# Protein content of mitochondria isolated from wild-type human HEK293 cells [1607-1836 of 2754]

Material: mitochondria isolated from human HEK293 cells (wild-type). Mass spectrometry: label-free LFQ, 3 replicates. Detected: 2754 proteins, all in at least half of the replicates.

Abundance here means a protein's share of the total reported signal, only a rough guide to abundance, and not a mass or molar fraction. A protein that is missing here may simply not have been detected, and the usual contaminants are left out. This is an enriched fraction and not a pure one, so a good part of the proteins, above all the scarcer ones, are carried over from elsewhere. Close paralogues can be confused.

gene,protein,amount (ppm),detected_in,annotated_in
GUK1,Guanylate kinase,51,3/3,photoreceptor inner segment and cytoplasm
ATPAF2,ATP synthase mitochondrial F1 complex assembly factor 2,51,3/3,mitochondrion
NUP107,Nuclear pore complex protein Nup107,51,3/3,nucleus and nuclear pore complex
RRAS2,Ras-related protein R-Ras2,51,3/3,cell membrane and Golgi
STX18,Syntaxin-18,51,3/3,endoplasmic reticulum and Golgi
SQSTM1,Sequestosome-1,51,3/3,cytoplasmic vesicle and autophagosome
PIK3R2,Phosphatidylinositol 3-kinase regulatory subunit beta,51,3/3,
LRRC47,Leucine-rich repeat-containing protein 47,50,3/3,
OXNAD1,Oxidoreductase NAD-binding domain-containing protein 1,50,3/3,
TAOK1,Serine/threonine-protein kinase TAO1,50,3/3,cytoplasm
UQCC3,Ubiquinol-cytochrome-c reductase complex assembly factor 3,50,3/3,mitochondrion
SLC33A1,Acetyl-coenzyme A transporter 1,50,3/3,endoplasmic reticulum
ATP1A3,Sodium/potassium-transporting ATPase subunit alpha-3,50,3/3,cell membrane
DTNA,Dystrobrevin alpha,50,3/3,cytoplasm and synapse
CAP1,Adenylyl cyclase-associated protein 1,50,3/3,cell membrane
NCBP2AS2,Protein NCBP2AS2,50,3/3,
HNRNPDL,Heterogeneous nuclear ribonucleoprotein D-like,50,2/3,nucleus and cytoplasm
ZFPL1,Zinc finger protein-like 1,50,3/3,Golgi
TNFRSF10B,Tumor necrosis factor receptor superfamily member 10B,50,3/3,membrane
PNKD,Probable thioesterase PNKD,50,2/3,cell membrane and mitochondrion
PTPMT1,Phosphatidylglycerophosphatase and protein-tyrosine phosphatase 1,50,3/3,mitochondrion
NCKAP1,Nck-associated protein 1,50,3/3,cell membrane and cell projection
PODXL2,Podocalyxin-like protein 2,50,3/3,membrane
PKP4,Plakophilin-4,49,3/3,cell junction and desmosome
EIF3K,Eukaryotic translation initiation factor 3 subunit K,49,3/3,nucleus and cytoplasm
LARP4,La-related protein 4,49,3/3,cytoplasm and stress granule
MRS2,"Magnesium transporter MRS2 homolog, mitochondrial",49,3/3,mitochondrion
ACP6,Lysophosphatidic acid phosphatase type 6,49,3/3,mitochondrion
ACADS,"Short-chain specific acyl-CoA dehydrogenase, mitochondrial",49,3/3,mitochondrion
MAN2A1,Alpha-mannosidase 2,49,3/3,Golgi
PSMC4,26S proteasome regulatory subunit 6B,49,3/3,cytoplasm and nucleus
STX5,Syntaxin-5,49,3/3,endoplasmic reticulum and Golgi
DPYSL2,Dihydropyrimidinase-related protein 2,49,3/3,cytoplasm and cytosol
RPL34,Large ribosomal subunit protein eL34,49,2/3,cytoplasm and cytosol
LMNB2,Lamin-B2,49,3/3,nucleus
MGAT2,"Alpha-1,6-mannosyl-glycoprotein 2-beta-N-acetylglucosaminyltransferase",49,3/3,Golgi
GNAI1,Guanine nucleotide-binding protein G(i) subunit alpha-1,49,3/3,nucleus and cytoplasm
DNAJC1,DnaJ homolog subfamily C member 1,49,3/3,endoplasmic reticulum and nucleus
EPPK1,Epiplakin,49,3/3,cytoplasm and cytoskeleton
HNRNPF,Heterogeneous nuclear ribonucleoprotein F,49,3/3,nucleus and nucleoplasm
ODR4,Protein odr-4 homolog,48,3/3,membrane
DCAKD,Dephospho-CoA kinase domain-containing protein,48,3/3,
LYRM4,LYR motif-containing protein 4,48,3/3,mitochondrion and nucleus
RETSAT,"All-trans-retinol 13,14-reductase",48,3/3,endoplasmic reticulum
SLMAP,Sarcolemmal membrane-associated protein,48,3/3,cell membrane and sarcolemma
ERGIC1,Endoplasmic reticulum-Golgi intermediate compartment protein 1,48,3/3,endoplasmic reticulum and Golgi
SLC35B2,Adenosine 3'-phospho 5'-phosphosulfate transporter 1,48,2/3,Golgi
UBE2M,NEDD8-conjugating enzyme Ubc12,48,3/3,
PPOX,Protoporphyrinogen oxidase,48,3/3,mitochondrion
PTGR3,Prostaglandin reductase 3,48,3/3,peroxisome
ELAVL1,ELAV-like protein 1,48,3/3,cytoplasm and nucleus
OPA3,Optic atrophy 3 protein,48,2/3,mitochondrion
DEK,Protein DEK,47,3/3,nucleus
EPHA7,Ephrin type-A receptor 7,47,3/3,cell membrane
APRT,Adenine phosphoribosyltransferase,47,3/3,cytoplasm
BCKDK,Branched-chain alpha-ketoacid dehydrogenase kinase,47,3/3,mitochondrion
SUB1,Activated RNA polymerase II transcriptional coactivator p15,47,3/3,nucleus
ALKBH1,Nucleic acid dioxygenase ALKBH1,47,3/3,nucleus and mitochondrion
P3H3,Prolyl 3-hydroxylase 3,47,3/3,endoplasmic reticulum
PPP2CA,Serine/threonine-protein phosphatase 2A catalytic subunit alpha isoform,47,2/3,cytoplasm and nucleus
TSPAN6,Tetraspanin-6,47,3/3,membrane
INA,Alpha-internexin,47,3/3,
PPP5C,Serine/threonine-protein phosphatase 5,47,3/3,nucleus and cytoplasm
FAM20B,Glycosaminoglycan xylosylkinase,47,3/3,Golgi
CTSZ,Cathepsin Z,47,3/3,lysosome
KYAT3,Kynurenine--oxoglutarate transaminase 3,47,3/3,
GPAM,"Glycerol-3-phosphate acyltransferase 1, mitochondrial",47,2/3,mitochondrion
TYSND1,Peroxisomal leader peptide-processing protease,47,3/3,peroxisome
PCDH7,Protocadherin-7,47,3/3,cell membrane
RAB5B,Ras-related protein Rab-5B,47,3/3,cell membrane and early endosome membrane
OSBPL9,Oxysterol-binding protein-related protein 9,47,3/3,late endosome membrane and Golgi
PI4KA,Phosphatidylinositol 4-kinase alpha,47,3/3,cytoplasm and cell membrane
GOLM2,Protein GOLM2,46,3/3,membrane
ARF4,ADP-ribosylation factor 4,46,3/3,Golgi and membrane
FKBP9,Peptidyl-prolyl cis-trans isomerase FKBP9,46,3/3,endoplasmic reticulum
PDIA5,Protein disulfide-isomerase A5,46,3/3,endoplasmic reticulum
TEX264,Testis-expressed protein 264,46,3/3,endoplasmic reticulum and cytoplasmic vesicle
RAB34,Ras-related protein Rab-34,46,3/3,cytoplasm and Golgi
COQ6,"Ubiquinone biosynthesis monooxygenase COQ6, mitochondrial",46,3/3,mitochondrion and Golgi
JAM3,Junctional adhesion molecule C,46,3/3,cell membrane and cell junction
HLA-B,"HLA class I histocompatibility antigen, B alpha chain",46,3/3,cell membrane and endoplasmic reticulum
SPCS3,Signal peptidase complex subunit 3,46,3/3,endoplasmic reticulum
NBAS,NBAS subunit of NRZ tethering complex,46,3/3,cytoplasm and endoplasmic reticulum
FUBP3,Far upstream element-binding protein 3,46,3/3,nucleus
EHD4,EH domain-containing protein 4,46,3/3,early endosome membrane and recycling endosome membrane
TMEM160,Transmembrane protein 160,46,2/3,mitochondrion
EFTUD2,116 kDa U5 small nuclear ribonucleoprotein component,46,3/3,nucleus
FLVCR1,Choline/ethanolamine transporter FLVCR1,46,3/3,cell membrane and mitochondrion
ATP6V1G1,V-type proton ATPase subunit G 1,46,3/3,apical cell membrane
NUP85,Nuclear pore complex protein Nup85,46,3/3,nucleus and nuclear pore complex
DMAC2,Distal membrane-arm assembly complex protein 2,46,3/3,mitochondrion
MLLT11,Protein AF1q,46,3/3,nucleus and cytoplasm
TMCO1,Calcium load-activated calcium channel,45,2/3,endoplasmic reticulum and Golgi
CDKN2A/CDKN2B,Cyclin-dependent kinase inhibitor 2A,45,3/3,cytoplasm and nucleus
NASP,Nuclear autoantigenic sperm protein,45,3/3,cytoplasm and nucleus
LAMTOR3,Ragulator complex protein LAMTOR3,45,3/3,late endosome membrane
EIF4H,Eukaryotic translation initiation factor 4H,45,3/3,cytoplasm and perinuclear region
ENSA,Alpha-endosulfine,45,3/3,cytoplasm
UQCC4,Ubiquinol-cytochrome c reductase complex assembly factor 4,44,3/3,mitochondrion
AUH,"Methylglutaconyl-CoA hydratase, mitochondrial",44,3/3,mitochondrion
SDHAF3,"Succinate dehydrogenase assembly factor 3, mitochondrial",44,2/3,mitochondrion
TXLNG,Gamma-taxilin,44,3/3,nucleus and cytoplasm
TMEM87A,Transmembrane protein 87A,44,3/3,cell membrane and Golgi
ACSF3,"Malonate--CoA ligase ACSF3, mitochondrial",44,3/3,mitochondrion
SHOC2,Leucine-rich repeat protein SHOC-2,44,3/3,cytoplasm and nucleus
VRK1,Serine/threonine-protein kinase VRK1,44,3/3,nucleus and cytoplasm
PSMD2,26S proteasome non-ATPase regulatory subunit 2,44,3/3,
AGPAT5,1-acyl-sn-glycerol-3-phosphate acyltransferase epsilon,43,3/3,endoplasmic reticulum and nucleus
SRSF9,Serine/arginine-rich splicing factor 9,43,3/3,nucleus
ARPC3,Actin-related protein 2/3 complex subunit 3,43,3/3,cytoplasm and cytoskeleton
MTFR1L,Mitochondrial fission regulator 1-like,43,3/3,mitochondrion
CHMP4B,Charged multivesicular body protein 4b,43,3/3,cytoplasm and cytosol
TMEM230,Transmembrane protein 230,43,2/3,membrane and Golgi
ELOB,Elongin-B,43,3/3,nucleus
ATP6V0A2,V-type proton ATPase 116 kDa subunit a 2,43,3/3,cell membrane and endosome membrane
CLGN,Calmegin,43,2/3,endoplasmic reticulum
NDUFA11,NADH dehydrogenase [ubiquinone] 1 alpha subcomplex subunit 11,43,2/3,mitochondrion
LACTB2,Endoribonuclease LACTB2,43,3/3,mitochondrion
INSR,Insulin receptor,43,3/3,cell membrane and late endosome
KDSR,3-ketodihydrosphingosine reductase,43,3/3,endoplasmic reticulum
GLB1L2,Beta-galactosidase-1-like protein 2,42,3/3,secreted
ADAM9,Disintegrin and metalloproteinase domain-containing protein 9,42,3/3,cell membrane and secreted
EIF5B,Eukaryotic translation initiation factor 5B,42,3/3,cytoplasm
DNAJC25/GNG10,DnaJ homolog subfamily C member 25,42,3/3,membrane
ITPR2,"Inositol 1,4,5-trisphosphate-gated calcium channel ITPR2",42,3/3,endoplasmic reticulum and cytoplasmic vesicle
LLGL1,Lethal(2) giant larvae protein homolog 1,42,3/3,early endosome membrane and Golgi
TPM4,Tropomyosin alpha-4 chain,42,3/3,cytoplasm and cytoskeleton
BAK1,Bcl-2 homologous antagonist/killer,42,3/3,mitochondrion
TTC13,Tetratricopeptide repeat protein 13,42,3/3,
DECR1,"2,4-dienoyl-CoA reductase [(3E)-enoyl-CoA-producing], mitochondrial",42,3/3,mitochondrion
TEFM,"Transcription elongation factor, mitochondrial",42,3/3,mitochondrion
MRPS21,Small ribosomal subunit protein bS21m,42,3/3,mitochondrion
LMO7,LIM domain only protein 7,42,3/3,
SRP72,Signal recognition particle subunit SRP72,42,3/3,cytoplasm and endoplasmic reticulum
KIAA1671,Uncharacterized protein KIAA1671,42,3/3,
BOLA2,BolA-like protein 2,42,2/3,cytoplasm and nucleus
ANP32A,Acidic leucine-rich nuclear phosphoprotein 32 family member A,42,2/3,nucleus and cytoplasm
LTA4H,Leukotriene A-4 hydrolase,42,3/3,cytoplasm
PDAP1,28 kDa heat- and acid-stable phosphoprotein,41,3/3,
MAP4K4,Mitogen-activated protein kinase kinase kinase kinase 4,41,3/3,cytoplasm
TMUB1,Transmembrane and ubiquitin-like domain-containing protein 1,41,3/3,membrane and postsynaptic cell membrane
TOMM34,Mitochondrial import receptor subunit TOM34,41,3/3,cytoplasm and mitochondrion
MTERF4,"Transcription termination factor 4, mitochondrial",41,3/3,mitochondrion
NT5DC3,5'-nucleotidase domain-containing protein 3,41,2/3,
SQOR,"Sulfide:quinone oxidoreductase, mitochondrial",41,3/3,mitochondrion
ECPAS,Proteasome adapter and scaffold protein ECM29,41,3/3,endoplasmic reticulum and endosome
MYO19,Unconventional myosin-XIX,41,3/3,mitochondrion and cytoplasm
DDX20,Probable ATP-dependent RNA helicase DDX20,41,3/3,cytoplasm and nucleus
COPB1,Coatomer subunit beta,41,3/3,cytoplasm and Golgi
NLRX1,NLR family member X1,41,3/3,mitochondrion
PRNP,Major prion protein,41,3/3,cell membrane and Golgi
RSL1D1,Ribosomal L1 domain-containing protein 1,40,3/3,nucleus and nucleolus
DSTN,Destrin,40,3/3,
GGCX,Vitamin K-dependent gamma-carboxylase,40,3/3,endoplasmic reticulum
JAK1,Tyrosine-protein kinase JAK1,40,3/3,endomembrane system
UBAC2,Ubiquitin-associated domain-containing protein 2,40,3/3,endoplasmic reticulum
GOLPH3,Golgi phosphoprotein 3,40,3/3,Golgi and mitochondrion
NPLOC4,Nuclear protein localization protein 4 homolog,40,3/3,cytoplasm and cytosol
SPRYD4,SPRY domain-containing protein 4,40,3/3,
SRSF1,Serine/arginine-rich splicing factor 1,40,3/3,cytoplasm and nucleus
ITGAV,Integrin alpha-V,40,3/3,cell membrane and cell junction
ENDOG,"Endonuclease G, mitochondrial",40,3/3,mitochondrion
CHORDC1,Cysteine and histidine-rich domain-containing protein 1,40,3/3,
MGST1,Microsomal glutathione S-transferase 1,40,3/3,endoplasmic reticulum and mitochondrion
GUSB,Beta-glucuronidase,40,3/3,lysosome
PALS1,Protein PALS1,40,3/3,Golgi and cell membrane
CDS2,Phosphatidate cytidylyltransferase 2,40,3/3,endoplasmic reticulum
TNPO1,Transportin-1,40,3/3,cytoplasm and nucleus
DYNLL1,"Dynein light chain 1, cytoplasmic",40,2/3,cytoplasm and cytoskeleton
FDPS,Farnesyl pyrophosphate synthase,40,3/3,cytoplasm
GOLGA7,Golgin subfamily A member 7,40,3/3,Golgi
PLK1,Serine/threonine-protein kinase PLK1,40,3/3,nucleus and chromosome
CLYBL,"Citramalyl-CoA lyase, mitochondrial",40,3/3,mitochondrion
HGS,Hepatocyte growth factor-regulated tyrosine kinase substrate,40,3/3,cytoplasm and early endosome membrane
TTYH3,Protein tweety homolog 3,40,3/3,cell membrane
COPB2,Coatomer subunit beta',39,3/3,cytoplasm and cytosol
TCERG1,Transcription elongation regulator 1,39,3/3,nucleus
PAK4,Serine/threonine-protein kinase PAK 4,39,3/3,cytoplasm
CHDH,"Choline dehydrogenase, mitochondrial",39,3/3,mitochondrion
DMAC2L,"ATP synthase subunit s, mitochondrial",39,3/3,mitochondrion
PSMC6,26S proteasome regulatory subunit 10B,39,3/3,cytoplasm and nucleus
PSMD1,26S proteasome non-ATPase regulatory subunit 1,39,3/3,
GDPD1,Lysophospholipase D GDPD1,39,3/3,cytoplasm and membrane
NUS1,Dehydrodolichyl diphosphate synthase complex subunit NUS1,39,3/3,endoplasmic reticulum
DNAJC7,DnaJ homolog subfamily C member 7,39,3/3,cytoplasm and nucleus
RAB24,Ras-related protein Rab-24,39,2/3,cytoplasm and cytosol
GOLPH3L,Golgi phosphoprotein 3-like,39,3/3,Golgi
SNRNP200,U5 small nuclear ribonucleoprotein 200 kDa helicase,39,3/3,nucleus
NUP43,Nucleoporin Nup43,39,3/3,chromosome and centromere
SNU13,NHP2-like protein 1,39,3/3,nucleus and nucleolus
RFTN1,Raftlin,39,3/3,cell membrane and cytoplasm
ARPC2,Actin-related protein 2/3 complex subunit 2,39,3/3,cytoplasm and cytoskeleton
MCFD2,Multiple coagulation factor deficiency protein 2,39,2/3,endoplasmic reticulum and Golgi
MTRF1,"Peptide chain release factor 1, mitochondrial",39,3/3,mitochondrion
NARS1,"Asparagine--tRNA ligase, cytoplasmic",39,3/3,cytoplasm
CUX1,Protein CASP,38,3/3,Golgi
MECR,"Enoyl-[acyl-carrier-protein] reductase, mitochondrial",38,2/3,mitochondrion and cytoplasm
NUP58,Nucleoporin p58/p45,38,2/3,nucleus and nuclear pore complex
CIT,Citron Rho-interacting kinase,38,3/3,cytoplasm
LRFN1,Leucine-rich repeat and fibronectin type III domain-containing protein 1,38,3/3,membrane and synapse
ABI1,Abl interactor 1,38,3/3,cytoplasm and nucleus
SLC25A20,Mitochondrial carnitine/acylcarnitine carrier protein,38,3/3,mitochondrion
FMC1/LUC7L2,Protein FMC1 homolog,38,3/3,mitochondrion
EIF4B,Eukaryotic translation initiation factor 4B,38,3/3,
GM2A,Ganglioside GM2 activator,38,3/3,lysosome
HMGA1,High mobility group protein HMG-I/HMG-Y,38,3/3,nucleus and chromosome
PIGK,GPI-anchor transamidase,38,3/3,endoplasmic reticulum
TMEM9,Proton-transporting V-type ATPase complex assembly regulator TMEM9,38,3/3,lysosome and late endosome membrane
PSMD3,26S proteasome non-ATPase regulatory subunit 3,38,3/3,
FKBP1A,Peptidyl-prolyl cis-trans isomerase FKBP1A,38,3/3,cytoplasm and cytosol
NRP1,Neuropilin-1,38,3/3,secreted and mitochondrion
DHRS3,Short-chain dehydrogenase/reductase 3,38,3/3,membrane
OXSM,"3-oxoacyl-[acyl-carrier-protein] synthase, mitochondrial",38,3/3,mitochondrion
RABAC1,Prenylated Rab acceptor protein 1,38,2/3,cell membrane and cytoplasm
UGGT2,UDP-glucose:glycoprotein glucosyltransferase 2,38,3/3,endoplasmic reticulum
LNPEP,Leucyl-cystinyl aminopeptidase,38,3/3,cell membrane and secreted
SORT1,Sortilin,38,3/3,Golgi and endosome membrane
SLC6A15,Sodium-dependent neutral amino acid transporter B(0)AT2,38,3/3,membrane
DHRS7B,Dehydrogenase/reductase SDR family member 7B,38,3/3,endoplasmic reticulum
GJA1,Gap junction alpha-1 protein,37,3/3,cell membrane and cell junction
EIF3M,Eukaryotic translation initiation factor 3 subunit M,37,3/3,cytoplasm
CD2AP,CD2-associated protein,37,3/3,cytoplasm and cytoskeleton
TRIM25,E3 ubiquitin/ISG15 ligase TRIM25,37,2/3,cytoplasm and stress granule
RAB4A,Ras-related protein Rab-4A,37,3/3,membrane and cytoplasm
PDLIM1,PDZ and LIM domain protein 1,37,3/3,cytoplasm and cytoskeleton
ZC3H15,Zinc finger CCCH domain-containing protein 15,37,3/3,cytoplasm and nucleus
LNPK,Endoplasmic reticulum junction formation protein lunapark,37,3/3,endoplasmic reticulum
RETREG3,Reticulophagy regulator 3,37,3/3,endoplasmic reticulum
CTPS1,CTP synthase 1,37,3/3,cytoplasm and cytosol
FMR1,Fragile X messenger ribonucleoprotein 1,37,3/3,cytoplasm and cytoplasmic ribonucleoprotein granule